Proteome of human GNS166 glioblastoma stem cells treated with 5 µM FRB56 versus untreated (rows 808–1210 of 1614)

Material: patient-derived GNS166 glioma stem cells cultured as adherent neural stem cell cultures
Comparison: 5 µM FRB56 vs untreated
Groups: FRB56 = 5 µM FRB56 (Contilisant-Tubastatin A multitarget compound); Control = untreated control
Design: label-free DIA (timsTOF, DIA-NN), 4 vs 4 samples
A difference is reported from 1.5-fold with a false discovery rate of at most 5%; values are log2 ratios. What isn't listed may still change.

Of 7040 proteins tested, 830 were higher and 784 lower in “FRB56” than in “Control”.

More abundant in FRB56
LRPAP1 (Alpha-2-macroglobulin receptor-associated protein)  +0.9, q=0.007
PLAT (Tissue-type plasminogen activator)  +0.9, q=0.005
THEM6 (Protein THEM6)  +0.9, q=0.0003
VPS13A (Intermembrane lipid transfer protein VPS13A)  +0.9, q=0.0002
NQO2 (Ribosyldihydronicotinamide dehydrogenase [quinone])  +0.9, q=0.007
GPATCH11 (G patch domain-containing protein 11)  +0.9, q=0.001
GCC2 (GRIP and coiled-coil domain-containing protein 2)  +0.9, q=0.002
PDCL (Phosducin-like protein)  +0.9, q=0.001
MYH14 (Myosin-14)  +0.9, q=0.003
RFK (Riboflavin kinase)  +0.9, q=0.004
HPF1 (Histone PARylation factor 1)  +0.9, q=0.001
ISCA1 (Iron-sulfur cluster assembly 1 homolog, mitochondrial)  +0.9, q=0.02
OAT (Ornithine aminotransferase, mitochondrial)  +0.9, q=0.0008
AP3B2 (AP-3 complex subunit beta-2)  +0.9, q=0.01
WASH3P/WASH2P (Putative WAS protein family homolog 3)  +0.9, q=0.05
ATG5 (Autophagy protein 5)  +0.8, q=0.009
SH3BGRL3 (SH3 domain-binding glutamic acid-rich-like protein 3)  +0.8, q=0.002
RALY (RNA-binding protein Raly)  +0.8, q=0.01
TUBB2B (Tubulin beta-2B chain)  +0.8, q=0.002
PPP1R12C (Protein phosphatase 1 regulatory subunit 12C)  +0.8, q=0.004
EVI5 (Ecotropic viral integration site 5 protein homolog)  +0.8, q=0.03
ARMC9 (LisH domain-containing protein ARMC9)  +0.8, q=0.02
ACYP1 (Acylphosphatase-1)  +0.8, q=0.009
NOMO2 (BOS complex subunit NOMO2)  +0.8, q=0.01
SBDS (Ribosome maturation protein SBDS)  +0.8, q=0.02
ATP6V0A1 (V-type proton ATPase 116 kDa subunit a 1)  +0.8, q=0.0002
CGN (Cingulin)  +0.8, q=0.001
CRYL1 (Lambda-crystallin homolog)  +0.8, q=0.003
ERG28 (Ergosterol biosynthetic protein 28 homolog)  +0.8, q=0.03
LPCAT2 (Lysophosphatidylcholine acyltransferase 2)  +0.8, q=0.003
PPID (Peptidyl-prolyl cis-trans isomerase D)  +0.8, q=0.003
EPM2AIP1 (EPM2A-interacting protein 1)  +0.8, q=0.0008
SYAP1 (Synapse-associated protein 1)  +0.8, q=0.02
GNB1L (Guanine nucleotide-binding protein subunit beta-like protein 1)  +0.8, q=0.0003
DIS3L2 (DIS3-like exonuclease 2)  +0.8, q=0.05
EZR (Ezrin)  +0.8, q=0.02
AKAP12 (A-kinase anchor protein 12)  +0.8, q=0.01
ORC1 (Origin recognition complex subunit 1)  +0.8, q=0.008
LAMP2 (Lysosome-associated membrane glycoprotein 2)  +0.8, q=0.002
COTL1 (Coactosin-like protein)  +0.8, q=0.01
LZTFL1 (Leucine zipper transcription factor-like protein 1)  +0.8, q=0.02
NANP (N-acylneuraminate-9-phosphatase)  +0.8, q=0.02
TMEM50B (Transmembrane protein 50B)  +0.8, q=0.04
FHIP1A (FHF complex subunit HOOK-interacting protein 1A)  +0.8, q=0.01
ZFAND6 (AN1-type zinc finger protein 6)  +0.8, q=0.001
ATP1B1 (Sodium/potassium-transporting ATPase subunit beta-1)  +0.8, q=0.0002
PPL (Periplakin)  +0.8, q=0.003
TMEM63A (Mechanosensitive cation channel TMEM63A)  +0.8, q=0.05
EIF2S1 (Eukaryotic translation initiation factor 2 subunit 1)  +0.8, q=0.02
PFKFB4 (6-phosphofructo-2-kinase/fructose-2,6-bisphosphatase 4)  +0.8, q=0.002
PI4K2A (Phosphatidylinositol 4-kinase type 2-alpha)  +0.8, q=0.0001
RAB33B (Ras-related protein Rab-33B)  +0.8, q=0.002
VTI1A (Vesicle transport through interaction with t-SNAREs homolog 1A)  +0.8, q=0.02
PNPLA8 (Calcium-independent phospholipase A2-gamma)  +0.8, q=0.001
STIM2 (Stromal interaction molecule 2)  +0.8, q=0.003
SSBP1 (Single-stranded DNA-binding protein, mitochondrial)  +0.8, q=0.01
AUH (Methylglutaconyl-CoA hydratase, mitochondrial)  +0.8, q=0.01
SEC22A (Vesicle-trafficking protein SEC22a)  +0.8, q=0.002
C1GALT1C1 (C1GALT1-specific chaperone 1)  +0.8, q=0.0005
SHTN1 (Shootin-1)  +0.8, q=0.01
RRBP1 (Ribosome-binding protein 1)  +0.8, q=0.02
ARHGAP26 (Rho GTPase-activating protein 26)  +0.8, q=0.003
RTN1 (Reticulon-1)  +0.8, q=0.003
F11R (Junctional adhesion molecule A)  +0.8, q=0.01
ROBO1 (Roundabout homolog 1)  +0.8, q=0.003
TMEM30A (Cell cycle control protein 50A)  +0.8, q=0.0007
QSOX1 (Sulfhydryl oxidase 1)  +0.8, q=0.02
FGD4 (FYVE, RhoGEF and PH domain-containing protein 4)  +0.8, q=0.005
XPR1 (Solute carrier family 53 member 1)  +0.8, q=0.0008
HSDL2 (Hydroxysteroid dehydrogenase-like protein 2)  +0.8, q=0.0002
TTC5 (Tetratricopeptide repeat protein 5)  +0.8, q=0.007
SH3PXD2B (SH3 and PX domain-containing protein 2B)  +0.8, q=0.0009
APBA1 (Amyloid-beta A4 precursor protein-binding family A member 1)  +0.8, q=0.005
PEDS1 (Plasmanylethanolamine desaturase 1)  +0.8, q=0.005
ARSA (Arylsulfatase A)  +0.8, q=0.003
PALM2AKAP2 (PALM2-AKAP2 fusion protein)  +0.8, q=0.02
KIF5C (Kinesin heavy chain isoform 5C)  +0.8, q=0.002
PIK3R4 (Phosphoinositide 3-kinase regulatory subunit 4)  +0.8, q=0.001
SEPTIN6 (Septin-6)  +0.8, q=0.02
CD274 (Programmed cell death 1 ligand 1)  +0.8, q=0.02
SNX30 (Sorting nexin-30)  +0.8, q=0.002
FAM50A (Protein FAM50A)  +0.8, q=0.01
SEPTIN4 (Septin-4)  +0.8, q=0.005
RAB9A (Ras-related protein Rab-9A)  +0.8, q=0.002
TBC1D24 (TBC1 domain family member 24)  +0.8, q=0.0007
CHLSN (Protein cholesin)  +0.8, q=0.02
LYRM7 (Complex III assembly factor LYRM7)  +0.8, q=0.0005
RIDA (2-iminobutanoate/2-iminopropanoate deaminase)  +0.8, q=0.01
CNKSR2 (Connector enhancer of kinase suppressor of ras 2)  +0.8, q=0.002
AHNAK2 (Protein AHNAK2)  +0.8, q=0.002
PAPSS1 (Bifunctional 3'-phosphoadenosine 5'-phosphosulfate synthase 1)  +0.8, q=0.001
CCDC88A (Girdin)  +0.8, q=0.001
CYFIP2 (Cytoplasmic FMR1-interacting protein 2)  +0.8, q=0.01
TUT7 (Terminal uridylyltransferase 7)  +0.8, q=0.002
C1orf52 (UPF0690 protein C1orf52)  +0.8, q=0.01
DMD (Dystrophin)  +0.8, q=0.004
RADX (RPA-related protein RADX)  +0.8, q=0.03
HIBCH (3-hydroxyisobutyryl-CoA hydrolase, mitochondrial)  +0.8, q=0.0003
MYO6 (Unconventional myosin-VI)  +0.8, q=0.0006
MADD (MAP kinase-activating death domain protein)  +0.8, q=0.001
CHMP5 (Charged multivesicular body protein 5)  +0.8, q=0.01
JRKL (Jerky protein homolog-like)  +0.8, q=0.03
ABCF3 (ATP-binding cassette sub-family F member 3)  +0.8, q=0.004
CLMN (Calmin)  +0.8, q=0.002
SNX6 (Sorting nexin-6)  +0.8, q=0.005
MACIR (Macrophage immunometabolism regulator)  +0.8, q=0.01
IL18 (Interleukin-18)  +0.8, q=0.04
EPB41L5 (Band 4.1-like protein 5)  +0.8, q=0.001
BPGM (Bisphosphoglycerate mutase)  +0.8, q=0.01
DPYSL2 (Dihydropyrimidinase-related protein 2)  +0.8, q=0.001
SARAF (Store-operated calcium entry-associated regulatory factor)  +0.8, q=0.001
IDH1 (Isocitrate dehydrogenase [NADP] cytoplasmic)  +0.8, q=0.005
PSMB7 (Proteasome subunit beta type-7)  +0.8, q=0.0003
SMYD3 (Histone-lysine N-methyltransferase SMYD3)  +0.8, q=0.002
ENDOD1 (Endonuclease domain-containing 1 protein)  +0.8, q=0.003
PINX1 (PIN2/TERF1-interacting telomerase inhibitor 1)  +0.8, q=0.006
CCDC134 (Coiled-coil domain-containing protein 134)  +0.8, q=0.02
NUDCD1 (NudC domain-containing protein 1)  +0.8, q=0.007
SETD3 (Actin-histidine N-methyltransferase)  +0.8, q=0.0004
ZER1 (Protein zer-1 homolog)  +0.8, q=0.005
QNG1 (Queuosine 5'-phosphate N-glycosylase/hydrolase)  +0.8, q=0.004
LARP6 (La-related protein 6)  +0.8, q=0.04
ZFYVE27 (Protrudin)  +0.8, q=0.01
PCYOX1 (Prenylcysteine oxidase 1)  +0.8, q=0.008
NEBL (Nebulette)  +0.8, q=0.02
CCNYL1 (Cyclin-Y-like protein 1)  +0.8, q=0.03
EPHB3 (Ephrin type-B receptor 3)  +0.8, q=0.03
DDX27 (Probable ATP-dependent RNA helicase DDX27)  +0.8, q=0.02
MAP2K1 (Dual specificity mitogen-activated protein kinase kinase 1)  +0.8, q=0.02
NDUFAF2 (NADH dehydrogenase [ubiquinone] 1 alpha subcomplex assembly factor 2)  +0.8, q=0.003
ANK2 (Ankyrin-2)  +0.8, q=0.01
ATG16L1 (Autophagy-related protein 16-1)  +0.8, q=0.02
PSAP (Prosaposin)  +0.8, q=0.002
TEX30 (Testis-expressed protein 30)  +0.8, q=0.01
HSP90AB4P (Putative heat shock protein HSP 90-beta 4)  +0.8, q=0.008
MOSPD2 (Motile sperm domain-containing protein 2)  +0.8, q=0.006
LUZP1 (Leucine zipper protein 1)  +0.8, q=0.001
CLCN3 (H(+)/Cl(-) exchange transporter 3)  +0.8, q=0.0005
PDCD10 (Programmed cell death protein 10)  +0.8, q=0.01
DFFA (DNA fragmentation factor subunit alpha)  +0.8, q=0.02
NDUFV2 (NADH dehydrogenase [ubiquinone] flavoprotein 2, mitochondrial)  +0.8, q=0.02
CCDC91 (Coiled-coil domain-containing protein 91)  +0.8, q=0.01
CPD (Carboxypeptidase D)  +0.8, q=0.002
DIPK2A (Divergent protein kinase domain 2A)  +0.8, q=0.001
PGM2 (Phosphopentomutase)  +0.8, q=0.002
RAB24 (Ras-related protein Rab-24)  +0.8, q=0.02
GLCE (D-glucuronyl C5-epimerase)  +0.8, q=0.003
NAT1 (Arylamine N-acetyltransferase 1)  +0.8, q=0.01
ETNK1 (Ethanolamine kinase 1)  +0.8, q=0.006
CPOX (Oxygen-dependent coproporphyrinogen-III oxidase, mitochondrial)  +0.8, q=0.0003
MPP2 (MAGUK p55 subfamily member 2)  +0.7, q=0.002
VPS26A (Vacuolar protein sorting-associated protein 26A)  +0.7, q=0.01
SOX3 (Transcription factor SOX-3)  +0.7, q=0.003
VAMP7 (Vesicle-associated membrane protein 7)  +0.7, q=0.001
C5orf22 (UPF0489 protein C5orf22)  +0.7, q=0.009
ASL (Argininosuccinate lyase)  +0.7, q=0.001
FBXL6 (F-box/LRR-repeat protein 6)  +0.7, q=0.004
DSTN (Destrin)  +0.7, q=0.006
KIF13B (Kinesin-like protein KIF13B)  +0.7, q=0.0004
OTUD3 (OTU domain-containing protein 3)  +0.7, q=0.009
HTRA2 (Serine protease HTRA2, mitochondrial)  +0.7, q=0.009
TUBGCP6 (Gamma-tubulin complex component 6)  +0.7, q=0.008
FOXO1 (Forkhead box protein O1)  +0.7, q=0.002
PFDN2 (Prefoldin subunit 2)  +0.7, q=0.01
SV2A (Synaptic vesicle glycoprotein 2A)  +0.7, q=0.02
SNX11 (Sorting nexin-11)  +0.7, q=0.04
GLO1 (Lactoylglutathione lyase)  +0.7, q=0.03
CBX4 (E3 SUMO-protein ligase CBX4)  +0.7, q=0.02
RUVBL2 (RuvB-like 2)  +0.7, q=0.03
LRBA (Lipopolysaccharide-responsive and beige-like anchor protein)  +0.7, q=0.0003
RBP1 (Retinol-binding protein 1)  +0.7, q=0.004
LIN7C (Protein lin-7 homolog C)  +0.7, q=0.003
GGCT (Gamma-glutamylcyclotransferase)  +0.7, q=0.02
TMEM9B (Transmembrane protein 9B)  +0.7, q=0.02
NGDN (Neuroguidin)  +0.7, q=0.004
GSTM2 (Glutathione S-transferase Mu 2)  +0.7, q=0.002
PIK3C3 (Phosphatidylinositol 3-kinase catalytic subunit type 3)  +0.7, q=0.002
RBP7 (Retinoid-binding protein 7)  +0.7, q=0.04
TMEM70 (Transmembrane protein 70, mitochondrial)  +0.7, q=0.0005
PPP1R9B (Neurabin-2)  +0.7, q=0.05
AKR1A1 (Aldo-keto reductase family 1 member A1)  +0.7, q=0.01
WDR44 (WD repeat-containing protein 44)  +0.7, q=0.007
ARL3 (ADP-ribosylation factor-like protein 3)  +0.7, q=0.004
RAB1A (Ras-related protein Rab-1A)  +0.7, q=0.01
DIS3 (Exosome complex exonuclease RRP44)  +0.7, q=0.001
GEMIN8 (Gem-associated protein 8)  +0.7, q=0.007
FMN2 (Formin-2)  +0.7, q=0.004
BCAP31 (B-cell receptor-associated protein 31)  +0.7, q=0.005
ITGB3 (Integrin beta-3)  +0.7, q=0.04
KLHL25 (Kelch-like protein 25)  +0.7, q=0.007
CDK5 (Cyclin-dependent kinase 5)  +0.7, q=0.002
GOPC (Golgi-associated PDZ and coiled-coil motif-containing protein)  +0.7, q=0.003
PRMT9 (Protein arginine N-methyltransferase 9)  +0.7, q=0.05
CRK (Adapter molecule crk)  +0.7, q=0.01
PGRMC2 (Membrane-associated progesterone receptor component 2)  +0.7, q=0.03
PPP1R12A (Protein phosphatase 1 regulatory subunit 12A)  +0.7, q=0.02
FUCA1 (Tissue alpha-L-fucosidase)  +0.7, q=0.01
VAT1 (Synaptic vesicle membrane protein VAT-1 homolog)  +0.7, q=0.001
ACOT7 (Cytosolic acyl coenzyme A thioester hydrolase)  +0.7, q=0.0009
PRDX1 (Peroxiredoxin-1)  +0.7, q=0.007
RASSF8 (Ras association domain-containing protein 8)  +0.7, q=0.006

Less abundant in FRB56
ZNF384 (Zinc finger protein 384)  -0.9, q=0.02
NR2F6 (Nuclear receptor subfamily 2 group F member 6)  -0.9, q=0.02
U2AF1 (Splicing factor U2AF 35 kDa subunit)  -0.9, q=0.002
ZFPL1 (Zinc finger protein-like 1)  -0.9, q=0.004
PLEKHA7 (Pleckstrin homology domain-containing family A member 7)  -0.9, q=0.003
GNPAT (Dihydroxyacetone phosphate acyltransferase)  -0.9, q=0.005
GPN2 (GPN-loop GTPase 2)  -0.9, q=0.008
FGD1 (FYVE, RhoGEF and PH domain-containing protein 1)  -0.9, q=0.004
SIN3B (Paired amphipathic helix protein Sin3b)  -0.9, q=0.002
UHRF1 (E3 ubiquitin-protein ligase UHRF1)  -0.9, q=0.0007
ZNF148 (Zinc finger protein 148)  -0.9, q=0.0007
KNSTRN (Small kinetochore-associated protein)  -0.9, q=0.01
SLC22A23 (Solute carrier family 22 member 23)  -0.9, q=0.004
STK11IP (Serine/threonine-protein kinase 11-interacting protein)  -0.9, q=0.008
MOV10 (Helicase MOV-10)  -0.9, q=0.0002
SLC5A6 (Sodium-dependent multivitamin transporter)  -0.9, q=0.005
NFIX (Nuclear factor 1 X-type)  -0.9, q=0.003
PCYT1A (Choline-phosphate cytidylyltransferase A)  -0.9, q=0.003
PLP2 (Proteolipid protein 2)  -0.9, q=0.004
TBC1D25 (TBC1 domain family member 25)  -0.9, q=0.01
MSI1 (RNA-binding protein Musashi homolog 1)  -0.9, q=0.004
LAMA5 (Laminin subunit alpha-5)  -0.9, q=0.0004
ZNF318 (Zinc finger protein 318)  -0.9, q=0.002
PRSS23 (Serine protease 23)  -0.9, q=0.005
ZNF574 (Zinc finger protein 574)  -0.9, q=0.04
SNX33 (Sorting nexin-33)  -0.9, q=0.02
RAVER2 (Ribonucleoprotein PTB-binding 2)  -0.9, q=0.03
TACO1 (Translational activator of cytochrome c oxidase 1)  -0.9, q=0.003
ARID1B (AT-rich interactive domain-containing protein 1B)  -0.9, q=0.002
PLEKHG3 (Pleckstrin homology domain-containing family G member 3)  -0.9, q=0.0009
CD34 (Hematopoietic progenitor cell antigen CD34)  -0.9, q=0.03
KLHDC4 (Kelch domain-containing protein 4)  -0.9, q=0.004
MED15 (Mediator of RNA polymerase II transcription subunit 15)  -0.9, q=0.02
MTCL2 (Microtubule cross-linking factor 2)  -0.9, q=0.0001
CEP350 (Centrosome-associated protein 350)  -0.9, q=0.03
DENND5A (DENN domain-containing protein 5A)  -0.9, q=0.005
APBB2 (Amyloid beta precursor protein binding family B member 2)  -0.9, q=0.03
KIF4A (Chromosome-associated kinesin KIF4A)  -0.9, q=0.002
NSMAF (Protein FAN)  -0.9, q=0.01
ZMYM3 (Zinc finger MYM-type protein 3)  -0.9, q=0.0005
MTFR1L (Mitochondrial fission regulator 1-like)  -0.9, q=0.03
SMARCD2 (SWI/SNF-related matrix-associated actin-dependent regulator of chromatin subfamily D member 2)  -0.9, q=0.004
TAB2 (TGF-beta-activated kinase 1 and MAP3K7-binding protein 2)  -0.9, q=0.03
SLC27A3 (Long-chain fatty acid transport protein 3)  -0.9, q=0.0004
BPNT2 (Golgi-resident adenosine 3',5'-bisphosphate 3'-phosphatase)  -0.9, q=0.0004
CUX1 (Homeobox protein cut-like 1)  -0.9, q=0.01
ITCH (E3 ubiquitin-protein ligase Itchy homolog)  -0.9, q=0.002
GPX7 (Glutathione peroxidase 7)  -0.9, q=0.01
IFIT1 (Antiviral innate immune response effector IFIT1)  -0.9, q=0.008
SMYD5 (Protein-lysine N-trimethyltransferase SMYD5)  -0.9, q=0.05
PPP1CB (Serine/threonine-protein phosphatase PP1-beta catalytic subunit)  -0.9, q=0.006
SMAD4 (Mothers against decapentaplegic homolog 4)  -0.9, q=0.003
POLDIP3 (Polymerase delta-interacting protein 3)  -0.9, q=0.001
HMGCR (3-hydroxy-3-methylglutaryl-coenzyme A reductase)  -0.9, q=0.0002
SLC25A29 (Mitochondrial basic amino acids transporter)  -0.9, q=0.007
NADK (NAD kinase)  -0.9, q=0.01
KIF14 (Kinesin-like protein KIF14)  -0.9, q=0.002
TSPAN14 (Tetraspanin-14)  -0.9, q=0.003
USP13 (Ubiquitin carboxyl-terminal hydrolase 13)  -0.8, q=0.0009
ATAD2 (ATPase family AAA domain-containing protein 2)  -0.8, q=0.0003
TRUB2 (Pseudouridylate synthase TRUB2, mitochondrial)  -0.8, q=0.02
NCOA6 (Nuclear receptor coactivator 6)  -0.8, q=0.01
ITGB5 (Integrin beta-5)  -0.8, q=0.0005
AIFM2 (Ferroptosis suppressor protein 1)  -0.8, q=0.004
MFHAS1 (Malignant fibrous histiocytoma-amplified sequence 1)  -0.8, q=0.05
RPS6KA4 (Ribosomal protein S6 kinase alpha-4)  -0.8, q=0.0006
MAGED1 (Melanoma-associated antigen D1)  -0.8, q=0.002
RAF1 (RAF proto-oncogene serine/threonine-protein kinase)  -0.8, q=0.004
NECTIN1 (Nectin-1)  -0.8, q=0.01
ITPRIP (Inositol 1,4,5-trisphosphate receptor-interacting protein)  -0.8, q=0.005
SMARCC2 (SWI/SNF complex subunit SMARCC2)  -0.8, q=0.0002
PEX12 (Peroxisome assembly protein 12)  -0.8, q=0.05
SFSWAP (Splicing factor, suppressor of white-apricot homolog)  -0.8, q=0.004
CDK13 (Cyclin-dependent kinase 13)  -0.8, q=0.02
CASP2 (Caspase-2)  -0.8, q=0.007
EPHX4 (Epoxide hydrolase 4)  -0.8, q=0.001
NCAPH (Condensin complex subunit 2)  -0.8, q=0.0003
BLTP3A (Bridge-like lipid transfer protein family member 3A)  -0.8, q=0.002
DGCR8 (Microprocessor complex subunit DGCR8)  -0.8, q=0.003
ANKLE2 (Ankyrin repeat and LEM domain-containing protein 2)  -0.8, q=0.0005
PTBP1 (Polypyrimidine tract-binding protein 1)  -0.8, q=0.02
ZC3H7A (Zinc finger CCCH domain-containing protein 7A)  -0.8, q=0.002
HMG20A (High mobility group protein 20A)  -0.8, q=0.009
CES2 (Cocaine esterase)  -0.8, q=0.009
B2M (Beta-2-microglobulin)  -0.8, q=0.05
DDX56 (Probable ATP-dependent RNA helicase DDX56)  -0.8, q=0.01
FIRRM (FIGNL1-interacting regulator of recombination and mitosis)  -0.8, q=0.02
FIGNL1 (Fidgetin-like protein 1)  -0.8, q=0.05
SLC4A11 (Solute carrier family 4 member 11)  -0.8, q=0.008
COQ9 (Ubiquinone biosynthesis protein COQ9, mitochondrial)  -0.8, q=0.02
HEG1 (Protein HEG homolog 1)  -0.8, q=0.02
PRCC (Proline-rich protein PRCC)  -0.8, q=0.009
PSMB8 (Proteasome subunit beta type-8)  -0.8, q=0.009
CTCF (Transcriptional repressor CTCF)  -0.8, q=0.003
ZMYND8 (MYND-type zinc finger-containing chromatin reader ZMYND8)  -0.8, q=0.0006
TMPO (Lamina-associated polypeptide 2, isoform alpha)  -0.8, q=0.0003
LANCL2 (LanC-like protein 2)  -0.8, q=0.001
DENND4B (DENN domain-containing protein 4B)  -0.8, q=0.01
WIZ (Protein Wiz)  -0.8, q=0.001
POMGNT1 (Protein O-linked-mannose beta-1,2-N-acetylglucosaminyltransferase 1)  -0.8, q=0.003
SORBS2 (Sorbin and SH3 domain-containing protein 2)  -0.8, q=0.0007
FIS1 (Mitochondrial fission 1 protein)  -0.8, q=0.001
NAV2 (Neuron navigator 2)  -0.8, q=0.01
PTPRE (Receptor-type tyrosine-protein phosphatase epsilon)  -0.8, q=0.0004
GTF3C5 (General transcription factor 3C polypeptide 5)  -0.8, q=0.001
POGK (Pogo transposable element with KRAB domain)  -0.8, q=0.006
OSBPL1A (Oxysterol-binding protein-related protein 1)  -0.8, q=0.008
TTYH3 (Protein tweety homolog 3)  -0.8, q=0.05
NR2C2 (Nuclear receptor subfamily 2 group C member 2)  -0.8, q=0.04
DUS1L (tRNA-dihydrouridine(16/17) synthase [NAD(P)(+)]-like)  -0.8, q=0.01
FHL2 (Four and a half LIM domains protein 2)  -0.8, q=0.002
DUS3L (tRNA-dihydrouridine(47) synthase [NAD(P)(+)]-like)  -0.8, q=0.001
PPHLN1 (Periphilin-1)  -0.8, q=0.003
PSMC3IP (Homologous-pairing protein 2 homolog)  -0.8, q=0.005
TLK2 (Serine/threonine-protein kinase tousled-like 2)  -0.8, q=0.01
TRIM47 (E3 ubiquitin-protein ligase TRIM47)  -0.8, q=0.001
TIAL1 (Nucleolysin TIAR)  -0.8, q=0.008
SPC25 (Kinetochore protein Spc25)  -0.8, q=0.001
PXDN (Peroxidasin homolog)  -0.8, q=0.002
GATB (Glutamyl-tRNA(Gln) amidotransferase subunit B, mitochondrial)  -0.8, q=0.03
ARAP3 (Arf-GAP with Rho-GAP domain, ANK repeat and PH domain-containing protein 3)  -0.8, q=0.02
BLOC1S4 (Biogenesis of lysosome-related organelles complex 1 subunit 4)  -0.8, q=0.01
CENPT (Centromere protein T)  -0.8, q=0.02
TRIM56 (E3 ubiquitin-protein ligase TRIM56)  -0.8, q=0.02
ZNF22 (Zinc finger protein 22)  -0.8, q=0.02
RNASEH2B (Ribonuclease H2 subunit B)  -0.8, q=0.003
DNAJC17 (DnaJ homolog subfamily C member 17)  -0.8, q=0.003
DROSHA (Ribonuclease 3)  -0.8, q=0.01
TMEM62 (Transmembrane protein 62)  -0.8, q=0.03
WDR62 (WD repeat-containing protein 62)  -0.8, q=0.001
TOPBP1 (DNA topoisomerase 2-binding protein 1)  -0.8, q=0.002
SMG5 (Nonsense-mediated mRNA decay factor SMG5)  -0.8, q=0.001
CD109 (CD109 antigen)  -0.8, q=0.002
CIAO2A (Cytosolic iron-sulfur assembly component 2A)  -0.8, q=0.006
TMLHE (Trimethyllysine dioxygenase, mitochondrial)  -0.8, q=0.003
DNAJB2 (DnaJ homolog subfamily B member 2)  -0.8, q=0.004
NUDT19 (Acyl-coenzyme A diphosphatase NUDT19)  -0.8, q=0.003
ZDHHC4 (Palmitoyltransferase ZDHHC4)  -0.8, q=0.01
TACC3 (Transforming acidic coiled-coil-containing protein 3)  -0.8, q=0.02
KIAA1217 (Sickle tail protein homolog)  -0.8, q=0.0002
DYSF (Dysferlin)  -0.8, q=0.007
WBP4 (WW domain-binding protein 4)  -0.8, q=0.02
MANEA (Glycoprotein endo-alpha-1,2-mannosidase)  -0.8, q=0.001
DENND2A (DENN domain-containing protein 2A)  -0.8, q=0.04
H3C1/H3-3A/H3-4/… (Histone H3.1)  -0.8, q=0.01
ZNF768 (Zinc finger protein 768)  -0.8, q=0.002
SERINC5 (Serine incorporator 5)  -0.8, q=0.009
SMC4 (Structural maintenance of chromosomes protein 4)  -0.8, q=0.003
DNAJC30 (DnaJ homolog subfamily C member 30, mitochondrial)  -0.8, q=0.03
RIOX2 (Ribosomal oxygenase 2)  -0.8, q=0.02
BCAR3 (Breast cancer anti-estrogen resistance protein 3)  -0.8, q=0.01
PIPOX (Peroxisomal sarcosine oxidase)  -0.8, q=0.001
ZBTB7A (Zinc finger and BTB domain-containing protein 7A)  -0.8, q=0.03
IRF2 (Interferon regulatory factor 2)  -0.8, q=0.01
TDP1 (Tyrosyl-DNA phosphodiesterase 1)  -0.8, q=0.007
ZC3H4 (Zinc finger CCCH domain-containing protein 4)  -0.8, q=0.007
USP3 (Ubiquitin carboxyl-terminal hydrolase 3)  -0.8, q=0.03
SORBS3 (Vinexin)  -0.8, q=0.002
VEZF1 (Vascular endothelial zinc finger 1)  -0.8, q=0.008
DERA (Deoxyribose-phosphate aldolase)  -0.8, q=0.02
NSUN4 (5-cytosine rRNA methyltransferase NSUN4)  -0.8, q=0.01
RIPOR1 (Rho family-interacting cell polarization regulator 1)  -0.8, q=0.001
RCC2 (Protein RCC2)  -0.8, q=0.0009
DPF2 (Zinc finger protein ubi-d4)  -0.8, q=0.002
ANAPC7 (Anaphase-promoting complex subunit 7)  -0.8, q=0.003
CLK1 (Dual specificity protein kinase CLK1)  -0.8, q=0.03
CENPI (Centromere protein I)  -0.8, q=0.01
RIN1 (Ras and Rab interactor 1)  -0.8, q=0.004
KLHL42 (Kelch-like protein 42)  -0.7, q=0.04
DNAAF5 (Dynein axonemal assembly factor 5)  -0.7, q=0.001
POMK (Protein O-mannose kinase)  -0.7, q=0.001
NFIC (Nuclear factor 1 C-type)  -0.7, q=0.004
L1CAM (Neural cell adhesion molecule L1)  -0.7, q=0.009
ELOVL6 (Very long chain fatty acid elongase 6)  -0.7, q=0.009
IPO4 (Importin-4)  -0.7, q=0.02
ZZZ3 (ZZ-type zinc finger-containing protein 3)  -0.7, q=0.03
TCF12 (Transcription factor 12)  -0.7, q=0.008
CCNL1 (Cyclin-L1)  -0.7, q=0.02
TAF2 (Transcription initiation factor TFIID subunit 2)  -0.7, q=0.02
TRAF5 (TNF receptor-associated factor 5)  -0.7, q=0.02
USP4 (Ubiquitin carboxyl-terminal hydrolase 4)  -0.7, q=0.002
CNN2 (Calponin-2)  -0.7, q=0.03
KANK1 (KN motif and ankyrin repeat domain-containing protein 1)  -0.7, q=0.03
ME3 (NADP-dependent malic enzyme, mitochondrial)  -0.7, q=0.009
GPATCH4 (G patch domain-containing protein 4)  -0.7, q=0.03
PCBP4 (Poly(rC)-binding protein 4)  -0.7, q=0.04
AKAP8 (A-kinase anchor protein 8)  -0.7, q=0.003
NCAPD3 (Condensin-2 complex subunit D3)  -0.7, q=0.001
OSTC (Oligosaccharyltransferase complex subunit OSTC)  -0.7, q=0.04
HSPB1 (Heat shock protein beta-1)  -0.7, q=0.01
ARHGAP23 (Rho GTPase-activating protein 23)  -0.7, q=0.01
DHRS4 (Dehydrogenase/reductase SDR family member 4)  -0.7, q=0.02
SRCAP (Helicase SRCAP)  -0.7, q=0.001
PRNP (Major prion protein)  -0.7, q=0.0006
BRIP1 (Fanconi anemia group J protein)  -0.7, q=0.01
TDRD3 (Tudor domain-containing protein 3)  -0.7, q=0.02
PKN3 (Serine/threonine-protein kinase N3)  -0.7, q=0.05
XXYLT1 (Xyloside xylosyltransferase 1)  -0.7, q=0.0004
UBE2S (Ubiquitin-conjugating enzyme E2 S)  -0.7, q=0.003
POLR3E (DNA-directed RNA polymerase III subunit RPC5)  -0.7, q=0.004
ASXL2 (Putative Polycomb group protein ASXL2)  -0.7, q=0.02
CCND1 (G1/S-specific cyclin-D1)  -0.7, q=0.01